# Chaetomium thermophilum CTHT_0017410 Eukaryotic translation initiation factor 2A [G0S2J1]

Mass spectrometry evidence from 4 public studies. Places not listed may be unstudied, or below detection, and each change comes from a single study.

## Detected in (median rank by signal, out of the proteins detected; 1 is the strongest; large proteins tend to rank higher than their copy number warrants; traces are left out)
- cultured cells | rank 780 of 5000 (1 study)
- mycelium | rank 820 of 3700 (1 study)

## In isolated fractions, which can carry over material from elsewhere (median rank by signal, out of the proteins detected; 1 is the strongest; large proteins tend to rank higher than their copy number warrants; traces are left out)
- cultured cells, high-molecular-weight SEC fractions | rank 530 of 3000 (1 study)

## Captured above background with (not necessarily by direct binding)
- SND3-TwinStrep/CCDC47-FLAG pull-down vs wild-type control pull-down, both in the ribosome-pellet fraction — ribosome-pellet fraction of anti-FLAG pull-downs from Chaetomium thermophilum membranes — 3× (n=4)